Bacteroides thetaiotaomicron DUF4348 domain-containing protein (BT_3323) [Q8A2I2]

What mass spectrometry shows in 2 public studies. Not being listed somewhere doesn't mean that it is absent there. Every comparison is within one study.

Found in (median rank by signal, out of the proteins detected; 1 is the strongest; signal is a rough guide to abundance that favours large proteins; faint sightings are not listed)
cultured cells (Bacteroides thetaiotaomicron with Agathobacter rectalis) [rank 710 of 2000 (1 study)]
cultured cells [rank 840 of 1900 (2 studies, 710 to 980)]

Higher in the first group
co-culture with Agathobacter rectalis vs mono-culture [Bacteroides thetaiotaomicron grown anaerobically in mGAM medium]: 1.7-fold (n=4)